# Rundc1, RUN domain-containing protein 1 in Mus musculus

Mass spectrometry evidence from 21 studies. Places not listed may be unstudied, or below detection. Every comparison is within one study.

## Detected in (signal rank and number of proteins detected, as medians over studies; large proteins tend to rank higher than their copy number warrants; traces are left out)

- quadriceps muscle [no. 910 of 3100 (1 study)]
- pancreatic islets [no. 3600 of 8400 (3 studies, 2900 to 4000)]
- pancreas [no. 3800 of 7400 (2 studies, 2200 to 5300)]
- calvaria [no. 3000 of 4600 (1 study)]
- MIN6 cells [no. 4300 of 8300 (1 study)]
- forearm bone [no. 3800 of 6400 (1 study)]
- immortalized bone marrow-derived macrophages [no. 3600 of 5100 (1 study)]
- colon epithelial cells [no. 4600 of 7700 (1 study)]
- colon epithelium (Mus musculus with Citrobacter rodentium) [no. 4200 of 6300 (1 study)]
- activated B cells [no. 4800 of 7800 (2 studies, 3700 to 5900)]
- IMG microglial cells [no. 5500 of 8100 (1 study)]
- colon [no. 5800 of 8800 (1 study)]

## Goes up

- primary B cells from mouse lymph nodes; activated vs naive: quantified only in Activated control (n=3)
- FACS-sorted blood progenitor cells from mice; GATA-2 -77 enhancer mutant vs wild type: 2.8-fold (n=3)
- cytoplasmic fraction of bone marrow cells from INR leukemic mice co-cultured with bone marrow endothelial cells; Compound 27 Elovl1 inhibitor (5 days) vs vehicle: 1.7-fold (n=3)
- liver of mice; CDAHFD vs regular chow: 1.5-fold (n=6)
- cultured primary mouse mast cells; IL-4 and IL-33 vs untreated: 1.6-fold (n=4)

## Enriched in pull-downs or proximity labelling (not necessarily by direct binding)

- biotin-phenol proximity-labeled streptavidin pull-downs from AAV-infected primary mouse cortical neurons; APEX2-CDK3 proximity labeling vs control AAV: 4.9-fold (n=3)

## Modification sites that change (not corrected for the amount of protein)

- S538 phosphorylation (Q0VDN7): mouse embryonic stem cells (E14TG2a) differentiated towards epiblast-like cells; 72 h of epiblast-like cell induction vs untreated: 2.6-fold lower (n=4)